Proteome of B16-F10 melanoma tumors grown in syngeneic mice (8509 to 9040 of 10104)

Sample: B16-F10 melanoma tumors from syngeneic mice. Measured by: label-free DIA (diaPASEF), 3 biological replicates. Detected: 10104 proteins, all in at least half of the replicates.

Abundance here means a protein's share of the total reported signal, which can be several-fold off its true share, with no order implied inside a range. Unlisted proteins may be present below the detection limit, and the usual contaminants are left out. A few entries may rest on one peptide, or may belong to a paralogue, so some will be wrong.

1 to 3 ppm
gene	protein id
Abcd2	Q61285
Abcg1	Q64343
Abhd14a	Q922Q6
Abhd17c	Q8VCV1
Abhd2	Q9QXM0
Abi3	Q8BYZ1
Adamts12	Q811B3
Adat3	Q6PAT0
Adcy6	Q01341
Adgrl1	Q80TR1
Akap7	O55074
Akt3	Q9WUA6
Aldh1a3	Q9JHW9
Aldh3b3	J3QMK6
Amn1	B8JKV0
Angel1	Q8VCU0
Ankrd11	E9Q4F7
Anks3	Q9CZK6
Aoah	O35298
Apcs	P12246
Aqp5	Q9WTY4
Arap3	Q8R5G7
Arf2	Q8BSL7
Arhgap19	Q8BRH3
Arhgef5	E9Q7D5
Arl5b	Q9D4P0
Armc9	Q9D2I5
Asb11	Q9CQ31
Aste1	Q8BIR2
Atp1a3	Q6PIC6
Atp6v0d2	Q80SY3
Axin1	O35625
B3galt4	Q9Z0F0
B4galt6	Q9WVK5
Bahd1	Q497V6
Baiap2l2	Q80Y61
Bbc3	Q99ML1
Bbs5	Q9CZQ9
Bcl6	P41183
Bfsp2	Q6NVD9
Bmp1	P98063
Brms1	Q99N20
Bub1	O08901
C1qtnf1	Q9QXP7
C9orf72	Q6DFW0
Ca4	Q64444
Camkk1	Q8VBY2
Camsap3	Q80VC9
Caskin1	Q6P9K8
Casp1	P29452
Castor2	Q8CAB8
Cby1	Q9D1C2
Ccdc174	Q3U155
Ccdc88b	Q4QRL3
Ccl9	P51670
Ccndbp1	Q3TVC7
Ccnt2	Q7TQK0
Cd200r1	Q9ES57
Cd22	P35329
Cd248	Q91V98
Cd302	Q9DCG2
Cd37	Q61470
Cd40	P27512
Cd5	P13379
Cd59a	O55186
Cd99l2	Q8BIF0
Cda	P56389
Cdc6	O89033
Cdt1	Q8R4E9
Cenpi	Q8K1K4
Cenpu	Q8C4M7
Cep135	Q6P5D4
Cep76	Q0VEJ0
Ces1f	Q91WU0
Chadl	E9Q7T7
Chd9	Q8BYH8
Chst11	Q9JME2
Clca1	Q9D7Z6
Cldn12	Q9ET43
Clec5a	Q9R007
Clec6a	Q9JKF4
Clec7a	Q6QLQ4
Clspn	Q80YR7
Cmklr1	P97468
Col6a5	A6H584
Col6a6	Q8C6K9
Col8a1	Q00780
Cracr2b	Q80ZJ8
Cript	O70333
Cryab	P23927
Csrp3	P50462
Ctdsp2	Q8BX07
Ctla2a	P12399
Ctnnbip1	Q9JJN6
Cttnbp2	B9EJA2
Cul9	Q80TT8
Cyp2f2	P33267
D3Ertd751e	Q8BGN2
Dap	Q91XC8
Dapp1	Q9QXT1
Dcbld1	Q9D4J3
Dcp2	Q9CYC6
Dcun1d3	Q8K0V2
Ddit3	P35639
Ddx25	Q9QY15
Depdc7	Q91WS7
Diaph3	Q9Z207
Dlg2	Q91XM9
Dlg3	P70175
Dnaaf2	Q8BPI1
Dnajc18	Q9CZJ9
Dnmbp	Q6TXD4
Dnmt3b	O88509
Dok2	O70469
Dok3	Q9QZK7
Dtna	Q9D2N4
Dtx3	Q80V91
Dus4l	Q32M08
Dync2h1	Q45VK7
Dynlt3	P56387
E2f3	O35261
Ear1	P97426
Ednrb	P48302
Efcab7	Q8VDY4
Eif4ebp1	Q60876
Elof1	P60003
Eml1	Q05BC3
Enc1	O35709
Eola1	Q9D1F3
Epb41l4b	Q9JMC8
Eps8l3	Q91WL0
Evi2b	Q8VD58
Evpl	Q9D952
Ezh1	P70351
Faap20	Q3UN58
Fam110a	Q8R184
Fam117b	Q3U3E2
Fam168b	Q80XQ8
Fam185a	Q7TPD2
Fam193b	Q3U2K0
Fam20c	Q5MJS3
Fancl	Q9CR14
Fbh1	Q8K2I9
Fblim1	Q71FD7
Fbxo10	Q7TQF2
Fbxo9	Q8BK06
Fcho1	Q8K285
Fem1c	Q8CEF1
Fes	P16879
Fgl1	Q71KU9
Fhip1b	Q3U2I3
Flt4	P35917
Fmod	P50608
Fnip2	Q80TD3
Foxc1	Q61572
Foxo3	Q9WVH4
Foxp4	Q9DBY0
Fsd1l	Q8BYN5
Fut10	Q5F2L2
Gab1	Q9QYY0
Ganc	Q8BVW0
Gdpgp1	Q3TLS3
Gen1	Q8BMI4
Ggta1	P23336
Gimap1	P70224
Gls2	Q571F8
Gpm6b	P35803
Gpn2	Q8VEJ1
Gpr84	Q8CIM5
Gprasp3	Q6PB60
Gria4	Q9Z2W8
Gstm4	Q8R5I6
Gstt2	Q61133
Gtpbp6	Q3U6U5
Gzf1	Q4VBD9
Hdac4	Q6NZM9
Hgfac	Q9R098
Hmga1	P17095
Hnmt	Q91VF2
Hook1	Q8BIL5
Hs6st1	Q9QYK5
Hspa12a	Q8K0U4
Hspbap1	Q8BK58
Ibtk	Q6ZPR6
Icoslg	Q9JHJ8
Ids	Q08890
Ifi211	P0DOV1
Ift52	Q62559
Ift80	Q8K057
Ighv3-6	P18531
Iglc2	P01844
Igsf11	P0C673
Ikbke	Q9R0T8
Ikzf5	Q8BU00
Ino80d	Q66JY2
Irag1	Q9WUX5
Irf2	P23906
Irf9	Q61179
Itm2a	Q61500
Itpkc	Q7TS72
Itpr2	Q9Z329
Itpr3	P70227
Itpripl1	A2ASA8
Jade2	Q6ZQF7
Jak2	Q62120
Jpt1	P97825
Kat2b	Q9JHD1
Kctd3	Q8BFX3
Kics2	Q6P1I3
Kif18b	Q6PFD6
Kif26b	Q7TNC6
Klf12	O35738
Klf3	Q60980
Klhl1	Q9JI74
Klhl15	A2AAX3
Klhl26	Q8BGY4
Kmo	Q91WN4
Kmt5a	Q2YDW7
Layn	Q8C351
Ldhd	Q7TNG8
Limk2	O54785
Lin37	Q9D8N6
Lix1l	Q8BQ89
Lmo4	P61969
Lnx2	Q91XL2
Loxl1	P97873
Lpar1	P61793
Lpar2	Q9JL06
Lpar6	Q8BMC0
Lrp2	A2ARV4
Lrrc25	Q8K1T1
Lrrc32	G3XA59
Lrrc49	Q91YK0
Lrrc75a	Q7TSF4
Lrrc8e	Q66JT1
Lrrk1	Q3UHC2
Lrrk2	Q5S006
Lsm1	Q8VC85
Ltbr	P50284
Ly9	Q01965
Malt1	Q2TBA3
Map1a	Q9QYR6
Map3k1	P53349
Map3k3	Q61084
Map3k6	Q9WTR2
Map4k1	P70218
Mapda	Q80SY6
Mapt	P10637
Mastl	Q8C0P0
Mblac1	Q8BWY4
Mcemp1	Q9D8U6
Mdfi	P70331
Med19	Q8C1S0
Med29	Q9DB91
Mef2c	Q8CFN5
Mertk	Q60805
Mettl18	Q9CZ09
Mettl25	Q6NXH8
Mex3d	Q3UE17
Mfsd12	Q3U481
Mga	A2AWL7
Mib2	Q8R516
Mical2	Q8BML1
Mical3	Q8CJ19
Mid1	O70583
Mis18a	Q9CZJ6
Mknk1	O08605
Mlip	Q5FW52
Mllt3	A2AM29
Mmel1	Q9JLI3
Mmp2	P33434
Mogat1	Q91ZV4
Mplkip	Q9D011
Mrpl52	Q9D0Y8
Ms4a1	P19437
Ms4a6b	Q99N09
Msl1	Q6PDM1
Msln	Q61468
Mtf1	Q07243
Mtfmt	Q9D799
Mthfr	Q9WU20
Mtss1	Q8R1S4
Mup2	P11589
Mxra8	Q9DBV4
Myom1	Q62234
Myorg	Q69ZQ1
Naa11	Q3UX61
Naip2	Q9QUK4
Nebl	Q9DC07
Neil1	Q8K4Q6
Neil3	Q8K203
Nek1	P51954
Nek4	Q9Z1J2
Neu3	Q9JMH7
Nfatc2	Q60591
Nfil3	O08750
Nfkbil1	O88995
Nopchap1	Q9CX66
Nova2	A0A1W2P872
Nphp4	P59240
Nr1d1	Q3UV55
Nrbp2	Q91V36
Nrxn2	E9Q7X7
Nsd1	O88491
Nsun7	Q14AW5
Nudt6	Q8CH40
Nufip1	Q9QXX8
Oas2	E9Q9A9
Olfml3	Q8BK62
Ophn1	Q99J31
Oplah	Q8K010
P01636	P01636
P01654	P01654
P01804	P01804
P2rx1	P51576
P3h4	Q8K2B0
Pank1	Q8K4K6
Pard6b	Q9JK83
Pask	Q8CEE6
Pcgf1	Q8R023
Pcgf6	Q99NA9
Pde10a	Q8CA95
Pde1c	Q64338
Pde4d	Q01063
Pdlim4	P70271
Pdss1	Q33DR2
Pfkfb1	P70266
Pgam2	O70250
Phf19	Q9CXG9
Phlpp1	Q8CHE4
Phtf2	Q8CB19
Phyhd1	Q9DB26
Pik3r3	Q64143
Pimreg	Q8BFY7
Pirb	P97484
Pkn3	Q8K045
Plac9	Q8K262
Plscr4	P58196
Plxdc1	Q91ZV7
Pmm1	O35621
Pms2	P54279
Pnpla6	Q3TRM4
Podxl	Q9R0M4
Polr1h	Q791N7
Ppip5k1	A2ARP1
Ppm1k	Q8BXN7
Prkch	P23298
Prnd	Q9QUG3
Proc	P33587
Prr3	Q811B5
Prxl2c	Q9D1A0
Ptgir	P43252
Ptgs2	Q05769
Ptpn4	Q9WU22
Pttg1	Q9CQJ7
Pwwp2a	Q69Z61
Q8BGC1	Q8BGC1
Q91WD4	Q91WD4
Q9CR55	Q9CR55
Q9CWB7	Q9CWB7
Q9D2X8	Q9D2X8
Rab28	Q99KL7
Rab3b	Q9CZT8
Rab7b	Q8VEA8
Rad51d	O55230
Radx	Q8C779
Ramac	Q9CQY2
Rarb	P22605
Rasgrp1	Q9Z1S3
Rbm43	Q99J64
Rbm4b	Q8VE92
Rc3h2	P0C090
Reck	Q9Z0J1
Retn	Q99P87
Rhobtb3	Q9CTN4
Rhof	Q8BYP3
Rhpn2	Q8BWR8
Ripk2	P58801
Rmnd5b	Q91YQ7
Rnasel	Q05921
Rnf166	Q3U9F6
Rnf168	Q80XJ2
Rnf216	P58283
Rnf4	Q9QZS2
Rnpepl1	G5E872
Robo2	Q7TPD3
Ropn1l	Q9EQ00
rp9	P97762
Rpap2	Q8VC34
Rps6ka5	Q8C050
Rtp4	Q9ER80
Rybp	Q8CCI5
Ryr3	A2AGL3
Saa3	P04918
Samsn1	P57725
Sapcd2	Q9D818
Sash3	Q8K352
Scin	Q60604
Scn8a	Q9WTU3
Sdr39u1	Q5M8N4
Sec14l1	A8Y5H7
Sema4d	O09126
Senp6	Q6P7W0
Senp8	Q9D2Z4
Septin5	Q9Z2Q6
Sesn2	P58043
Sesn3	Q9CYP7
Sfi1	Q3UZY0
Sgip1	Q8VD37
Sgo1	Q9CXH7
Sgsm3	Q8VCZ6
Sh3rf1	Q69ZI1
Sh3rf3	Q8C120
Siva1	O54926
Ska1	Q9CPV1
Skp2	Q9Z0Z3
Slc15a3	Q8BPX9
Slc19a2	Q9EQN9
Slc26a6	Q8CIW6
Slc27a6	E9Q9W4
Slc2a13	Q3UHK1
Slc35d2	Q762D5
Slc44a3	Q921V7
Slc5a7	Q8BGY9
Slc66a2	Q80XM9
Slc7a4	Q8BLQ7
Slc7a8	Q9QXW9
Smad3	Q8BUN5
Smim13	E9Q942
Smim19	Q80ZU4
Smo	P56726
Snapc1	Q8K0S9
Sncg	Q9Z0F7
Snrnp48	Q9D361
Snx10	Q9CWT3
Spag5	Q7TME2
Spon1	Q8VCC9
Spp2	Q8K1I3
Spry1	Q9QXV9
Ssbp2	Q9CYZ8
St3gal3	P97325
Svbp	Q99LQ4
Sycp2l	A0A0M3U1B0
Synj2	Q9D2G5
Taf1a	P97357
Tenm4	Q3UHK6
Tet3	Q8BG87
Thap4	Q6P3Z3
Thbd	P15306
Them6	Q80ZW2
Thnsl2	Q80W22
Tirap	Q99JY1
Tle4	Q62441
Tlr5	Q9JLF7
Tm6sf1	P58749
Tma7	Q8K003
Tmbim1	Q8BJZ3
Tmem184b	Q8BG09
Tmem267	Q8VDR5
Tmem47	Q9JJG6
Tmem94	Q7TSH8
Tmprss7	Q8BIK6
Tnfaip2	Q61333
Tnfrsf14	Q80WM9
Tnip2	Q99JG7
Togaram1	Q6A070
Top3a	O70157
Tprn	A2AI08
Traf3ip1	Q149C2
Traf3ip2	Q8N7N6
Trerf1	Q8BXJ2
Trim31	Q8R0K2
Trim34a	Q99PP6
Trim44	Q9QXA7
Trim54	Q9ERP3
Trim68	Q8K243
Trmt44	Q9D2Q2
Tspan2	Q922J6
Tspyl1	O88852
Ttc3	O88196
Ttc32	Q9DAC7
Tubg2	Q8VCK3
Txlng	Q8BHN1
Txnl4b	Q8BUH1
Tyw3	Q8BSA9
Ulk1	O70405
Unc5b	Q8K1S3
Usp1	Q8BJQ2
Usp45	Q8K387
Usp54	Q8BL06
Ust	Q8BUB6
Vav2	Q60992
Was	P70315
Wbp1l	Q8BGW2
Whamm	Q571B6
Wrap73	Q9JM98
Wsb2	O54929
Wtip	Q7TQJ8
Xirp2	Q4U4S6
Xkr5	Q5GH66
Xpnpep2	B1AVD1
Yod1	Q8CB27
Zbed4	Q80WQ9
Zbtb14	Q08376
Zbtb9	Q8CDC7
Zfand2b	Q91X58
Zfp11	P10751
Zfp26	P10076
Zfp37	P17141
Zfp41	Q02526
Zfp64	Q99KE8
Zfp809	G3X9G7
Zfyve21	Q8VCM3
Zhx3	Q8C0Q2
Zic1/Zic3/Zic5	P46684
Zmiz2	Q8CIE2
Zmym5	Q3U2E2
Znf219	Q6IQX8
Znf250	Q7TNU6
Znf296	E9Q6W4
Znf335	A2A5K6
Znf496	Q5SXI5
Znf513	Q6PD29
Znf574	Q8BY46
Znf629	Q6A085
Znf672	Q99LH4
Znf8	Q8BGV5
Znf827	Q505G8
Znhit1	Q8R331
Znrf1	Q91V17
Zscan2	Q07230
Zscan26	Q5RJ54